Title: Mus musculus C2cd4a – C2 calcium-dependent domain-containing 4A [E9Q861]

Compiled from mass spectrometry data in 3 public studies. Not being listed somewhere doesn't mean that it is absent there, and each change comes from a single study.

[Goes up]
* LPS and IL-4 (24 h) vs naive — CD19+ B cells sorted from lymph nodes of adult C57BL/6 mice — 2.2-fold (n=3)
* Slc6a6 (TauT) knockout vs wild type — Lin-negative leukemia stem cells sorted from spleens of leukemic mice — 1.7-fold (n=5)
* beta-cell Vps41 knockout vs floxed control — pancreatic islets of female mice — 4.1-fold (n=3)